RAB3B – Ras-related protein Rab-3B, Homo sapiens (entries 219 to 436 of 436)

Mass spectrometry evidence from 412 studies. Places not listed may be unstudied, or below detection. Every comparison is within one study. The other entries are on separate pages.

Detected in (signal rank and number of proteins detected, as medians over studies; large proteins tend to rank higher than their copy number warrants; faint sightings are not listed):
• HEK293T cells: no. 3800 of 7300 (4 studies, 2800 to 6800)
• A549 cells (Homo sapiens with Influenza B virus): no. 3300 of 5300 (1 study)
• BT-549 cells: no. 3900 of 7500 (1 study)
• SU.86.86 cells: no. 4000 of 7900 (1 study)
• dermal microvascular endothelial cells: no. 3700 of 6700 (2 studies, 3400 to 4100)
• TT cells: no. 4100 of 8100 (1 study)
• MIA PaCa-2 cells: no. 3200 of 4900 (1 study)
• medulloblastoma: no. 3900 of 7200 (1 study)
• cholangiocytes: no. 4000 of 7500 (1 study)
• cortical organoids: no. 3200 of 4800 (1 study)
• induced hepatocytes: no. 3500 of 5900 (1 study)
• HT-29 cells: no. 4000 of 7500 (1 study)
• liver metastasis: no. 3900 of 7000 (1 study)
• dentate gyrus: no. 3300 of 4900 (1 study)
• colorectal tumor: no. 4300 of 8000 (2 studies, 3500 to 5200)
• 293T cells: no. 4200 of 7600 (1 study)
• HEK293 cells: no. 4300 of 7700 (11 studies, middle half 2800 to 5400)
• 293T cells (Homo sapiens with Severe acute respiratory syndrome coronavirus 2): no. 4300 of 7600 (1 study)
• brain microvascular endothelial cells: no. 4000 of 6300 (2 studies, 3200 to 4800)
• HEL cells: no. 3800 of 5500 (1 study)
• PANC-1 cells: no. 4600 of 7800 (1 study)
• A549 cells (Homo sapiens with Influenza A virus): no. 4800 of 8600 (3 studies, 3600 to 4900)
• fibroblasts (Homo sapiens with Human betaherpesvirus 5): no. 4300 of 6900 (1 study)
• Ishikawa cells: no. 4400 of 6800 (1 study)
• MM.1S cells: no. 4800 of 8300 (1 study)
• SW1990 cells: no. 4500 of 7000 (1 study)
• RCC4 cells: no. 4300 of 6300 (1 study)
• NB1 cells: no. 5000 of 8300 (2 studies, 3900 to 6000)
• SNU-C5 cells (Homo sapiens with Escherichia coli): no. 5200 of 9100 (1 study)
• Hep3B2.1-7 cells: no. 4500 of 6600 (1 study)
• white matter: no. 4600 of 6900 (1 study)
• SNU-C5 cells: no. 5000 of 8000 (1 study)
• MEG-01 cells: no. 4800 of 7300 (2 studies, 4700 to 4900)
• iPSC-derived macrophages: no. 5700 of 9100 (1 study)
• T-REx-293 cells: no. 5700 of 8900 (1 study)
• iPSC-derived neural cells: no. 5600 of 8300 (1 study)
• HEK293 Flp-In cells: no. 5700 of 8400 (1 study)
• iPSC-derived dopaminergic neurons: no. 5900 of 8800 (1 study)

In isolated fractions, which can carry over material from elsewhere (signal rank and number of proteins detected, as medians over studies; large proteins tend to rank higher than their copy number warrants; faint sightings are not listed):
• IMR-90 cells, soluble fraction: no. 97 of 7100 (1 study)
• seminal plasma, extracellular vesicles: no. 81 of 2200 (1 study)
• MRC-5 cells, membranes: no. 230 of 1800 (2 studies, 110 to 360)
• OVCAR-8 cells, cell surface: no. 200 of 1300 (1 study)
• NCCIT cells, membranes: no. 340 of 3400 (1 study)
• BJ fibroblasts, protein aggregates: no. 260 of 1500 (1 study)
• fibroblasts, mitochondria-enriched membranes: no. 370 of 3100 (1 study)
• myoblasts, membranes: no. 370 of 3000 (1 study)
• HEK293T cells, REEP5-positive ER membrane vesicles: no. 440 of 3700 (1 study)
• H69AR cells, membranes: no. 240 of 830 (1 study)
• IMR-90 cells, insoluble fraction: no. 780 of 7300 (1 study)
• foreskin fibroblasts, cytoplasm: no. 1000 of 5900 (1 study)
• SHEP21N cells, membranes: no. 800 of 3200 (1 study)
• RPE1 cells, chromatin: no. 1100 of 4600 (1 study)
• IMR-5 cells, plasma membrane: no. 1200 of 4500 (1 study)
• A549 cells, late endosomes (Homo sapiens with Influenza A virus): no. 1800 of 7200 (1 study)
• engineered vascular tissue, ECM-enriched extract (guanidine): no. 1900 of 7800 (1 study)
• fibroblasts, organelles (Homo sapiens with Murine respirovirus): no. 1800 of 6700 (1 study)
• fibroblasts, organelles: no. 1800 of 6700 (1 study)
• HEK293T cells, microsomes: no. 1700 of 6400 (1 study)

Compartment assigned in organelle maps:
• endoplasmic reticulum (UniProt gives cell membrane and Golgi): A549 cells

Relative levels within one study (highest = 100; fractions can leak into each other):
• prostate cancer cell lines 100, thyroid cancer cells 88, liver cancer cell lines 40, bone cancer cell lines 40, down to haematopoietic and lymphoid cancer cell lines 6
• BT-549 cells 100, HCC1937 cells 13, HCC1187 cells 10, MCF7 cells 8, down to HCC1954 cells 6
• CAL-51 cells 100, HCC1143 cells 49, MDA-MB-157 cells 27, HCC1419 cells 26, down to T47D cells 9
• BT-549 cells 100, SUM185PE cells 39, HCC1937 cells 28, MDA-MB-468 cells 21, down to MDA-MB-231 cells 17
• foreskin fibroblasts 100, induced pluripotent stem cells 31, embryoid bodies 26
• induced pluripotent stem cells 100, RKO cells 61, HT-29 cells 9
• foreskin fibroblasts 100, embryonic stem cells 25, embryoid bodies 23
• foreskin fibroblasts 100, embryonic stem cells 29, embryoid bodies 23
• RPMI-8402 cells 100, CCRF-HSB-2 cells 81, A3 cells 72, CCRF-SB cells 70, down to Kasumi-10 cells 8
• COR-L24 cells 100, KYSE-270 cells 33, TT cells 25, SU.86.86 cells 25
• fractions of trophectoderm stem cells: extracellular vesicles 100, nanovesicles 72, whole 28
• RPE1 cells 100, U2OS cells 29, HCT116 cells 21, HEK293T cells 6
• PH5CH hepatocytes 100, HLF cells 71, HuH-6 cells 68, HuH-1 cells 58, down to HepG2 cells 4
• BLM cells 100, LPS141 cells 77, A431 cells 39, SK-MEL-2 cells 4, down to MCF7 cells 3
• PH5CM-LTb1 cells 100, PH5CH-LTm cells 90, PH5CH cells 57, HLF cells 41, down to HepG2 cells 2
• astrocytes 100, GIN8 cells 79, GIN31 cells 24, GIN28 cells 12
• astrocytes membranes 100, GIN8 cells membranes 81, GIN31 cells membranes 43, GIN28 cells membranes 7
• ES-2 cells 100, IGROV1 cells 34, SK-OV-3 cells 32, OVSAHO cells 16, down to JHOC-5 cells 11
• fractions of HEK293T cells: REEP5-positive ER membrane vesicles 100, microsomes 22, whole 8

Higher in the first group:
• 22Rv1 prostate cancer cells vs benign RWPE-1 cells, both in MEM — human 22Rv1 prostate cancer cells vs human RWPE-1 benign prostate epithelial cells — 14-fold (n=3)
• 3D culture vs 2D adherent culture, control shGFP cells — human A673 Ewing sarcoma cells — 1.5-fold (n=3)
• osteogenic induction for 14 days vs growth medium (day 0), mock control cells — human ASC/TERT1 adipose-derived mesenchymal stem cells carrying an empty vector — 1.5-fold (n=3)
• SARS-CoV-2 infection vs mock, both vehicle-treated — primary normal human bronchial epithelial cells (NHBE) grown in culture — quantified only in SARS-CoV-2 vehicle (n=6)
• 20 µM E2 vs untreated — human BT474 breast cancer cells — 5.1-fold (n=4)
• neurons vs neural progenitor cells — cortical neurons differentiated from human induced pluripotent stem cells vs neural progenitor cells differentiated from human induced pluripotent stem cells — quantified only in Neurons (n=6)
• 14 days of differentiation (PBS) vs undifferentiated — human neural stem cells differentiated in culture for 14 days vs human neural stem cells in culture — 2.4-fold (n=3)
• doxycycline-induced EWSR1-ERG knockdown vs untreated — human EW-3 Ewing sarcoma cells with doxycycline-inducible EWSR1-ERG shRNA — 3.1-fold (n=3)
• 5 µM FRB44 vs untreated — patient-derived GNS166 glioma stem cells cultured as adherent neural stem cell cultures — 3.5-fold (n=4)
• 5 µM FRB56 vs untreated — patient-derived GNS166 glioma stem cells cultured as adherent neural stem cell cultures — 3.2-fold (n=4)
• gefitinib-resistant HCC827/GR vs parental HCC827 — human HCC827 lung adenocarcinoma cells — 3.2-fold (n=3)
• BRG1 knockout after 8 months vs early time point — human HCT116 colorectal cancer cells — 2.2-fold (n=2)
• COX6B1 knockout vs wild type — human HEK293 cells — 1.7-fold (n=3)
• ATP5F1B knockout vs wild type — human HEK293 cells — 1.7-fold (n=3)
• PNPLA3-I148M vs wild-type PNPLA3, both treated with oleic acid for 16 h — human Hep3B hepatoma cells with endogenous PNPLA3 (HiBiT-tagged) — 1.3-fold (n=8)
• HNF4A DNA-binding domain deletion vs wild type, at day 9 — hepatic progenitor cells (day 9 of differentiation) derived from human embryonic stem cells — quantified only in Day 9 DBD mutant (n=4)
• HNF4A DNA-binding domain deletion vs wild type, at day 16 — immature hepatocytes (day 16 of differentiation) derived from human embryonic stem cells — 2.3-fold (n=4)
• NCGC-6782 (1 µM, 24 h) vs DMSO — human HT-1080 cells — 1.7-fold (n=4)
• Ngn2-induced neurons (18 days) vs hiPSCs — human hiPSC-derived Ngn2-induced neurons vs human hiPSCs — 1.7-fold (n=2)
• 9 days of differentiation vs undifferentiated iPSCs — human iPSC-derived NGN2-induced glial-free excitatory neurons (igNeurons) differentiated from iPSCs — 1.7-fold (n=3)
• day 15 vs day 9 of differentiation — human iPSC-derived NGN2-induced glial-free excitatory neurons (igNeurons) differentiated from iPSCs — 1.8-fold (n=3)
• day 40 neurons vs undifferentiated iPSCs — human iPSC-derived NGN2-induced glial-free excitatory neurons (igNeurons) differentiated from iPSCs — 6.7-fold (n=3)
• day 28 of neuronal differentiation vs undifferentiated iPSCs — human KOLF2.1J iPSCs differentiated into neurons in culture — 1.7-fold (n=5)
• day 4 of differentiation vs day 0 iPSCs — human Ff-I01 iPSCs differentiated into hepatocyte-like cells in 2D culture — 1.5-fold (n=2)
• day 7 of differentiation vs day 0 iPSCs — human Ff-I01 iPSCs differentiated into hepatocyte-like cells in 2D culture — 1.8-fold (n=3)
• day 9 of differentiation vs day 0 iPSCs — human Ff-I01 iPSCs differentiated into hepatocyte-like cells in 2D culture — 1.3-fold (n=3)
• day 17 of differentiation vs day 0 iPSCs — human Ff-I01 iPSCs differentiated into hepatocyte-like cells in 2D culture — 2-fold (n=2)
• day 21 of differentiation vs day 0 iPSCs — human Ff-I01 iPSCs differentiated into hepatocyte-like cells in 2D culture — 2.1-fold (n=3)
• pitavastatin (24 h) vs DMSO — human K029A melanoma cells — 1.3-fold (n=3)
• chronic BRAF-inhibitor resistant vs parental, both DMSO-treated — human K029A melanoma cells — 2-fold (n=3)
• LNCaP prostate cancer cells vs benign RWPE-1 cells, both in MEM — human LNCaP prostate cancer cells vs human RWPE-1 benign prostate epithelial cells — 32-fold (n=3)
• 10 nM R1881 vs ethanol vehicle — human LNCaP cells grown in charcoal-stripped serum medium — 5.5-fold (n=3)
• compound T (48 h) vs DMSO — human LNCaP cells — 1.6-fold (n=3)
• CL1-5 cell line vs CL1-0 cell line — membrane proteins from human lung adenocarcinoma cell lines — 3.5-fold (n=3)
• squamous cell carcinoma vs adenocarcinoma — early-stage non-small cell lung cancer tumours — 1.7-fold (n=32)
• large cell neuroendocrine carcinoma vs adenocarcinoma — early-stage non-small cell lung cancer tumours — 3.7-fold (n=10)
• doxycycline-induced EWSR1-FLI1 knockdown vs untreated — human MHH-ES-1 Ewing sarcoma cells with doxycycline-inducible EWSR1-FLI1 shRNA — 2.6-fold (n=3)
• doxycycline-induced CDS2 knockout vs DMSO vehicle — human MP41 uveal melanoma cells expressing Cas9 with a doxycycline-inducible CDS2 sgRNA — 1.7-fold (n=3)
• JWJ-01-306 (5 days) vs DMSO — human pancreatic ductal adenocarcinoma cells — 8-fold (n=3)
• 12 h after enzymatic dissociation vs undissociated monolayer — human induced pluripotent stem cell-derived retinal pigment epithelium monolayers — 1.5-fold (n=3)
• 48 h after enzymatic dissociation vs undissociated monolayer — human induced pluripotent stem cell-derived retinal pigment epithelium monolayers — 3.4-fold (n=3)
• palbociclib alone (enlarged) vs palbociclib plus Torin1 for 6 days — human RPE1 cells arrested in G1 with palbociclib — 1.9-fold (n=3)
• enlarged cells vs contact-inhibited cells, both in palbociclib for 6 days — human RPE1 cells arrested in G1 with palbociclib — 2.1-fold (n=3)
• 10 µM TBBPA vs DMSO (8 days) — in vitro differentiated human SGBS adipocytes — 2.1-fold (n=4)
• differentiated vs undifferentiated, wild type — human SH-SY5Y neuroblastoma cells — 4.9-fold (n=3)
• 500 nM decitabine vs untreated — human SKOV3-IP1 ovarian cancer cells — 1.7-fold (n=3)
• temozolomide for 3 days vs untreated — human U251 glioblastoma cells under continuous temozolomide treatment — 1.8-fold (n=5)
• temozolomide for 10 days vs untreated — human U251 glioblastoma cells under continuous temozolomide treatment — 1.5-fold (n=5)
• temozolomide for 13 days vs untreated — human U251 glioblastoma cells under continuous temozolomide treatment — 1.9-fold (n=5)

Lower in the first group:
• dBET6-resistant vs parental — human A1847 ovarian cancer cells — 2.1-fold (n=4)
• thalidomide-degrader-resistant vs parental — human A1847 ovarian cancer cells — 1.7-fold (n=4)
• prototypic OROV BeAn infection vs mock — brain organoids derived from human induced pluripotent stem cells — 2.1-fold (n=3)
• day 25 vs day 0 of differentiation — human cerebral organoids derived from stem cells — 1.5-fold (n=4)
• day 43 vs day 0 of differentiation — human cerebral organoids derived from stem cells — 2-fold (n=4)
• day 70 vs day 0 of differentiation — human cerebral organoids derived from stem cells — 2-fold (n=4)
• day 120 vs day 0 of differentiation — human cerebral organoids derived from stem cells — 2.2-fold (n=4)
• LIN28B siRNA vs non-targeting control siRNA — human Daoy medulloblastoma cells — 2.1-fold (n=3)
• abasic-modified miR-34a vs negative control siRNA — human HEK293T cells — 1.4-fold (n=5)
• day 12 of HC3X differentiation vs day 0 undifferentiated — human induced pluripotent stem cells undergoing hepatogenic differentiation — 2.3-fold (n=4)
• day 20 of HC3X differentiation vs day 0 undifferentiated — human induced pluripotent stem cells undergoing hepatogenic differentiation — 2.4-fold (n=4)
• serum starvation (0.01% FBS, 1 day) vs complete medium — proliferative early-passage human IMR90 lung fibroblasts — 1.6-fold (n=3)
• day 2 vs day 0 of neuronal differentiation — H9 human embryonic stem cells differentiating into induced neurons by NGN2 induction — 1.4-fold (n=2)
• day 4 vs day 0 of neuronal differentiation — H9 human embryonic stem cells differentiating into induced neurons by NGN2 induction — 3.3-fold (n=2)
• day 6 vs day 0 of neuronal differentiation — H9 human embryonic stem cells differentiating into induced neurons by NGN2 induction — 3.2-fold (n=2)
• day 8 vs day 0 of neuronal differentiation — H9 human embryonic stem cells differentiating into induced neurons by NGN2 induction — 4.1-fold (n=2); this study has 2 more such comparisons
• day 7 of neuronal induction vs undifferentiated iPSCs — human iPSC-derived cells carrying doxycycline-inducible NGN2, cultured feeder-free — 2.5-fold (n=3)
• iPSC 201B7 vs parental dermal fibroblasts — human induced pluripotent stem cells 201B7 vs human dermal fibroblasts HDF1388 in culture — 7.1-fold (n=3)
• day 60 vs day 5 of maturation, wild type — human iPSC-derived cardiomyocytes — 30-fold (n=3)
• day 60 vs day 5 of maturation, cTnC D65A mutant — human iPSC-derived cardiomyocytes — 14-fold (n=3)
• day 17 of differentiation vs day 0 — human induced pluripotent stem cells differentiated into keratinocytes in culture — 7.4-fold (n=5)
• day 3 of neuronal differentiation vs undifferentiated iPSCs — human KOLF2.1J iPSCs differentiated into neurons in culture — 2.6-fold (n=5)
• day 7 of neuronal differentiation vs undifferentiated iPSCs — human KOLF2.1J iPSCs differentiated into neurons in culture — 2.3-fold (n=5)
• day 10 of neuronal differentiation vs undifferentiated iPSCs — human KOLF2.1J iPSCs differentiated into neurons in culture — 1.8-fold (n=5)
• day 5 vs day 0 of doxycycline-induced NGN3 differentiation — human NGN3-inducible iPSC-derived neurons (NGN3m line) differentiated in culture — 2.8-fold (n=3)
• day 5 vs day 3 of doxycycline-induced NGN3 differentiation — human NGN3-inducible iPSC-derived neurons (NGN3m line) differentiated in culture — 2.2-fold (n=3)
• H1N1 (MOI 5, 5 days) vs mock infection — human iPSC-derived (KOLF2.1J) neurons differentiated for 21 days — 1.7-fold (n=3)
• basal-out suspension culture vs Matrigel culture, both in differentiation medium for 6 days — human jejunal enteroids derived from adult stem cells — 3.1-fold (n=4)
• apical-out suspension culture vs Matrigel culture, both in differentiation medium for 6 days — human jejunal enteroids derived from adult stem cells — 7.5-fold (n=4)
• pitavastatin (24 h) vs DMSO, in BRAF-inhibitor resistant cells — human K029A melanoma cells — 1.4-fold (n=3)
• differentiation day 1 (24 h) vs proliferating myoblasts (day -1) — immortalized human KM155C25 skeletal muscle satellite cells — 2.2-fold (n=3)
• differentiation day 2 (48 h) vs proliferating myoblasts (day -1) — immortalized human KM155C25 skeletal muscle satellite cells — 2.8-fold (n=3)
• differentiation day 3 (72 h) vs proliferating myoblasts (day -1) — immortalized human KM155C25 skeletal muscle satellite cells — 2.9-fold (n=3)
• differentiation day 4 (96 h) vs proliferating myoblasts (day -1) — immortalized human KM155C25 skeletal muscle satellite cells — 3.1-fold (n=3)
• palbociclib (7 days) vs DMSO, in serum-containing medium — human MDA-MB-231 breast cancer cells — 1.5-fold (n=2)
• palbociclib (7 days) vs DMSO, serum-free medium for the last 24 h — human MDA-MB-231 breast cancer cells — 1.5-fold (n=3)
• IGF1 supplementation vs none, day 7 of differentiation — primary human myotubes differentiated in culture from skeletal muscle myoblasts in serum-free medium — 6.3-fold (n=4)
• IGF1 supplementation vs none, day 9 of differentiation — primary human myotubes differentiated in culture from skeletal muscle myoblasts in serum-free medium — 2.4-fold (n=4)
• day 10 vs day 1 of differentiation, without IGF1 — primary human myotubes differentiated in culture from skeletal muscle myoblasts in serum-free medium — 5.7-fold (n=4)
• day 10 vs day 1 of differentiation, with IGF1 — primary human myotubes differentiated in culture from skeletal muscle myoblasts in serum-free medium — 14-fold (n=4)
• neural progenitor cells vs pluripotent stem cells — neural progenitor cells differentiated from human induced pluripotent stem cells vs human induced pluripotent stem cells — quantified only in iPSC (n=6)
• day 21 neural stem cells vs day 0 iPSCs — 3D neural stem cell spheroids derived from human SBAD2 iPSCs by neural induction vs human SBAD2 induced pluripotent stem cells — quantified only in hiPSC D0 (n=5)
• RMC-7977 (168 h) vs DMSO — human PANC-1 pancreatic cancer cells — 2.1-fold (n=3)
• day 59 duct-like organoids vs day 13 pancreatic progenitors — pancreatic cells differentiated in vitro from human embryonic stem cell line HUES8 — 1.3-fold (n=3)
• olaparib plus abiraterone (24 h) vs untreated — patient-derived organoids from metastatic prostate cancer (line B110L) — 1.6-fold (n=2)
• olaparib plus abiraterone vs olaparib alone (24 h) — patient-derived organoids from metastatic prostate cancer (line B110L) — 1.7-fold (n=2)
• 10 µM TCBPS vs DMSO (8 days) — in vitro differentiated human SGBS adipocytes — 1.6-fold (n=4)
• 8 days vs 0 min of differentiation — human pluripotent stem cells differentiating into cerebral organoids — 1.5-fold (n=4)
• SW620 vs SW480 cells — human SW620 colorectal adenocarcinoma cells vs human SW480 colorectal adenocarcinoma cells — 3.1-fold (n=3)
• 2% DMSO vs N2B27 medium without DMSO — human naive pluripotent stem cells differentiated in 2D culture toward trophectoderm — 3-fold
• reconditioning with whole blood vs decellularized — tissue-engineered human veins — 1.3-fold (n=15)

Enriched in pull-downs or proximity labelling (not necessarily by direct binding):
• wild-type KRAS PhastID pull-down vs no-bait control — PhastID proximity-labeling streptavidin pull-downs from human A549 cells — quantified only in KRAS WT bait (n=3)
• KRAS G12C PhastID pull-down vs no-bait control — PhastID proximity-labeling streptavidin pull-downs from human A549 cells — quantified only in KRAS G12C bait (n=3)
• FLAG-PLIN5 pull-down vs FLAG-β-Gal pull-down — anti-FLAG pull-downs from human AC16 cardiomyocytes — 4.5-fold (n=3)
• FLAG-PLIN5(Δ461-463) pull-down vs FLAG-β-Gal pull-down — anti-FLAG pull-downs from human AC16 cardiomyocytes — 2.2-fold (n=3)
• late endosome/lysosome APEX2 (LAMTOR1) vs cytosolic APEX2 (NES) — streptavidin pull-downs of APEX2-biotinylated proteins from human HEK293T cells — 2.6-fold (n=3)
• FLAG-USP19 pull-down vs FLAG-MXRA8 pull-down — anti-FLAG pull-downs from human HEK293T cells — quantified only in USP19 bait (n=4)
• IFNAR1-TurboID vs Lyn11-GFP-TurboID, no IFN-α2 — streptavidin pull-downs of biotinylated proteins from human MRC-5/hTERT lung fibroblasts expressing TurboID fusions — 2.9-fold (n=2)
• IFNAR1-TurboID vs Lyn11-GFP-TurboID, both with IFN-α2 for 20 min — streptavidin pull-downs of biotinylated proteins from human MRC-5/hTERT lung fibroblasts expressing TurboID fusions — 2.2-fold (n=3)
• IFNAR1-TurboID vs Lyn11-GFP-TurboID, both with IFN-α2 for 60 min — streptavidin pull-downs of biotinylated proteins from human MRC-5/hTERT lung fibroblasts expressing TurboID fusions — 3.1-fold (n=3)
• STAT1-TurboID vs TurboID-GFP, no IFN-α2 — streptavidin pull-downs of biotinylated proteins from human MRC-5/hTERT lung fibroblasts expressing TurboID fusions — 3.2-fold (n=3); this study has 3 more such comparisons
• OB-b3 probe vs parent compound OB-b alone — streptavidin-type (NeutrAvidin) enrichment of probe-labelled proteins from human SJSA-1 cells — quantified only in probe (n=4)
• probe PP-2 vs parent compound without probe — biotin-neutravidin enrichments of photo-crosslinked, clicked proteins from human SJSA-1 osteosarcoma cells — quantified only in probe (n=4)
• Env BioID vs negative control — BioID proximity-labelled proteins from human T-REx HEK293 cells — 5.8-fold (n=4)
• NS4A BioID vs negative control — BioID proximity-labelled proteins from human T-REx HEK293 cells — 15-fold (n=4)
• NS4B BioID vs negative control — BioID proximity-labelled proteins from human T-REx HEK293 cells — 9.1-fold (n=4)
• GFP-VPS4a pull-down vs GFP control pull-down — anti-GFP pull-downs from human U2OS cells — 8.7-fold (n=3)

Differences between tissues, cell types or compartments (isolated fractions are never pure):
• embryonal carcinoma cells vs foreskin fibroblasts — Homo sapiens — 1.7-fold lower (n=3)
• late vs early endosomes, infected without amphotericin B — Homo sapiens A549 cells — 2.2-fold higher (n=3)
• blood outgrowth endothelial cells vs umbilical vein endothelial cells, both untreated — Homo sapiens — 4.1-fold higher (n=3)
• density fraction 4 (endo-lysosomal-enriched EVs) vs fraction 1 (plasma membrane-enriched EVs) — extracellular vesicles isolated by density gradient from postmortem brain tissue of individuals with Alzheimer's disease — 2.1-fold higher (n=8)
• cancer-associated fibroblasts vs cancer cell lines — Homo sapiens — 23-fold higher (n=3)
• embryonic stem cells vs foreskin fibroblasts — Homo sapiens — 2.7-fold lower (n=3)
• fibroblasts vs embryonic stem cells — Homo sapiens — 6.7-fold higher (n=3)
• fibroblasts vs iPSCs — Homo sapiens — 3.2-fold higher (n=3)
• foreskin fibroblasts vs H9 embryonic stem cells — Homo sapiens — 4-fold higher (n=3)
• foreskin fibroblasts vs HS980 embryonic stem cells — Homo sapiens — 3.3-fold higher (n=3)
• nuclear vs cytoplasmic fraction, mock-infected — Homo sapiens foreskin fibroblasts — 2.4-fold lower (n=3)
• immortalized HCMEC/D3 cells vs primary HBMVEC — Homo sapiens — 2.2-fold higher (n=3)
• HCT116 vs HCT15 cells, both with BSA vehicle — Homo sapiens — 7.4-fold higher (n=6)
• microsomes vs cell lysate — human HEK293T cells expressing cleavable epitope-tagged REEP5 — 2.5-fold higher (n=3)
• HepG2 cells vs PH5CH hepatocytes — Homo sapiens — 25-fold lower (n=3)
• HT-29 cells vs iPSCs — Homo sapiens — 12-fold lower (n=3)
• hiPS cells vs HEK293 cells, both carrying inducible KRAB-dCas9 — Homo sapiens — 40-fold higher (n=3)
• ductal organoids vs exocrine tissue — Homo sapiens — quantified only in Ductal organoids (n=2)
• islets vs exocrine tissue, non-pregnant — Homo sapiens — 18-fold higher (n=6)
• RKO cells vs iPSCs — Homo sapiens — 1.6-fold lower (n=3)
• extracellular vesicles vs whole cell lysate — Homo sapiens trophectoderm stem cells — 3.7-fold higher (n=6)

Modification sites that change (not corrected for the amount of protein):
• S190 phosphorylation (P20337): monkeypox virus infection (24 h) vs mock — human foreskin fibroblast HFF-1 cells — 1.6-fold higher (n=5)
• S201 phosphorylation (P20337): DYRK1B-SFB overexpression (doxycycline, 36 h) vs DYRK1B control line — human RPE1 epithelial cells — 1.9-fold higher (n=2)
• S3 phosphorylation (P20337): DYRK1B-SFB overexpression (doxycycline, 36 h) vs DYRK1B control line — human RPE1 epithelial cells — 1.5-fold higher (n=2)